# Contactin associated protein 1 (CNTNAP1), Macaca mulatta

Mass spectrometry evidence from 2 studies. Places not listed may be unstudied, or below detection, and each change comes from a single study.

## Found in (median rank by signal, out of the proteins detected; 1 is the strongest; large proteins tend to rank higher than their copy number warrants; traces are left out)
* supramarginal gyrus: #530 of 6200 (1 study)
* hypothalamus: #930 of 6100 (1 study)
* hippocampus: #930 of 5800 (1 study)
* primary visual cortex: #530 of 1200 (1 study)
* superior temporal gyrus: #1500 of 6000 (1 study)
* entorhinal cortex: #700 of 1300 (1 study)
* frontal pole: #3300 of 6000 (1 study)

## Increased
* elderly (23-27 years) vs young adult (7-8 years) — aortic arch of female rhesus macaques — 2.2× (n=4)